## Arabidopsis thaliana Probable glucan endo-1,3-beta-glucosidase At4g16260 (At4g16260) [Q8VZJ2]

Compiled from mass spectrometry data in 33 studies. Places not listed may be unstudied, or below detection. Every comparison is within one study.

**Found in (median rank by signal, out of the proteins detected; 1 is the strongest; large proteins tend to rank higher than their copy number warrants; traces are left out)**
* root: #200 of 4800 (7 studies, 28 to 4100)
* leaf epidermis (Arabidopsis thaliana with Fusarium graminearum): #320 of 3600 (1 study)
* whole plant: #470 of 4600 (3 studies, 180 to 1100)
* leaf epidermis: #720 of 3700 (1 study)
* seedling (Arabidopsis thaliana with Actinacidiphila bryophytorum): #700 of 2400 (1 study)
* seedling (Arabidopsis thaliana with Actinacidiphila cocklensis): #710 of 2400 (1 study)
* seedling: #1100 of 4500 (14 studies, middle half 710 to 2600)
* shoot: #2300 of 6000 (3 studies, 550 to 3700)
* leaf: #1700 of 2500 (2 studies, 780 to 2600)

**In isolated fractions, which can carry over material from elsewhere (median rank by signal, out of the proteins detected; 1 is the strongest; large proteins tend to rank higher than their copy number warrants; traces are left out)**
* leaf apoplast, apoplastic fluid (Arabidopsis thaliana with Albugo candida): #94 of 2000 (1 study)
* seedling-fungus co-culture, culture medium (Arabidopsis thaliana with Trichoderma harzianum): #170 of 560 (1 study)
* leaf apoplast, apoplastic fluid (Arabidopsis thaliana with Albugo laibachii): #470 of 2000 (1 study)

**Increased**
* hypk-1 mutant vs wild type — leaves of Arabidopsis thaliana plants — 3-fold (n=3)
* hypk-3 mutant vs wild type — leaves of Arabidopsis thaliana plants — 3.4-fold (n=3)
* amiNAA10 knockdown vs wild type — leaves of Arabidopsis thaliana — 1.7-fold (n=3)
* gnat7 knockout vs wild type — rosette leaves of 7-week-old Arabidopsis thaliana Col-0 plants grown in short days — 1.7-fold (n=4)
* Albugo candida Nc2 infection (10 days) vs uninfected — apoplastic fluid from leaves of Arabidopsis thaliana — 14-fold (n=3)
* heterozygous uS10c deletion vs wild type — 3-day-old Arabidopsis thaliana seedlings — 9.5-fold (n=3)
* bpg2 mutant with heterozygous uS10c deletion vs wild type — 3-day-old Arabidopsis thaliana seedlings — 10-fold (n=3)
* snap33-1 mutant vs wild type — 12-day-old Arabidopsis thaliana seedlings — 2.4-fold (n=3)
* var1-1 mutant vs wild type, under cold stress at 12 °C — whole Arabidopsis thaliana plants — 2.6-fold (n=3)
* proUBQ10::sfGFP-MfnG (OMY-producing) vs wild type — shoots of 14-day-old Arabidopsis thaliana seedlings grown on MS Gelzan plates — 3.2-fold (n=3)
* carbon starvation vs control with carbon — Arabidopsis thaliana Col-0 plants — 2.3-fold (n=4)
* nitrogen starvation vs control with nitrogen — Arabidopsis thaliana Col-0 plants — 1.8-fold (n=4)
* carbon starvation vs control with carbon, in atg5 knockout — Arabidopsis thaliana plants — 2-fold (n=4)
* nitrogen starvation vs control with nitrogen, in atg5 knockout — Arabidopsis thaliana plants — 1.6-fold (n=4); this study has 3 more such comparisons

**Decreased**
* pNHP1 line vs wild type — leaves of 28-day-old Arabidopsis thaliana plants — 1.6-fold (n=3)
* 10 mM KNO3 vs 1 mM KNO3, in nlp7 mutant — roots of 11-day-old Arabidopsis thaliana seedlings — 2.3-fold (n=4)

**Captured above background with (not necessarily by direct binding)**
* M1-linked tetraubiquitin pull-down vs monoubiquitin — pull-downs from leaves of four-week-old Arabidopsis thaliana plants 24 h after inoculation with Pseudomonas syringae pv. maculicola ES4326 — quantified only in M1 chains (n=3)